Title: Francisella tularensis atpC ATP synthase epsilon chain

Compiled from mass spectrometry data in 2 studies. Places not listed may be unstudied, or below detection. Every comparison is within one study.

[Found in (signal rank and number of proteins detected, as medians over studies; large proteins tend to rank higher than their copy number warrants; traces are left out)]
* cultured cells	#260 of 1300 (1 study)

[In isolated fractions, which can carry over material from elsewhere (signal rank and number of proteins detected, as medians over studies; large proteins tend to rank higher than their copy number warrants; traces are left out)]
* cultured cells, membranes	#72 of 1100 (1 study)

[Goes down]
* lpxD1 null mutant vs wild type, both at 18 °C [membrane-enriched fraction of Francisella tularensis subsp. novicida U112 cultures]: 2.1× (n=3)
* lpxD1 null mutant vs wild type, both at 21 °C [membrane-enriched fraction of Francisella tularensis subsp. novicida U112 cultures]: 2.2× (n=3)